== yfhF (Epimerase family protein YfhF) in Bacillus subtilis ==

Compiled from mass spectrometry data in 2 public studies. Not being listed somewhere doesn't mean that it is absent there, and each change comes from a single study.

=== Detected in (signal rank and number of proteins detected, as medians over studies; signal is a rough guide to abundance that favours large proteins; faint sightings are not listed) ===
* pellicle biofilm — #1500 of 2500 (1 study)

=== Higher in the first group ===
* Bacillus subtilis PY79 cells with clean deletion of rsbRA-rsbS and all other stressosome components | 3% ethanol (60 min) vs untreated, in stressosome deletion strain | quantified only in Deletion ethanol (n=3)
* Bacillus subtilis PY79 cells with stop codons in rsbRA and rsbS and deletion of other stressosome components | 3% ethanol (60 min) vs untreated, in rsbRA/rsbS stop-codon strain | quantified only in Stop ethanol (n=3)

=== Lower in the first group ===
* pellicle biofilm of Bacillus subtilis NCIB 3610 | 20 h vs 8 h of biofilm growth | 6.5-fold (n=3)
* pellicle biofilm of Bacillus subtilis NCIB 3610 | 32 h vs 8 h of biofilm growth | 8.1-fold (n=3)